CDH1 – Cadherin-1, Felis catus

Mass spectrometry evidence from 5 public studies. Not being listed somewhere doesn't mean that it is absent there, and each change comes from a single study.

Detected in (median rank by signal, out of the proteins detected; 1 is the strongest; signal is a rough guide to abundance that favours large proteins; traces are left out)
urine [no. 38 of 200 (1 study)]
blood serum [no. 160 of 1600 (1 study)]
connective tissue [no. 210 of 1800 (1 study)]
renal cortex [no. 900 of 2600 (1 study)]
renal medulla [no. 950 of 2400 (1 study)]
oocytes [no. 1200 of 3200 (1 study)]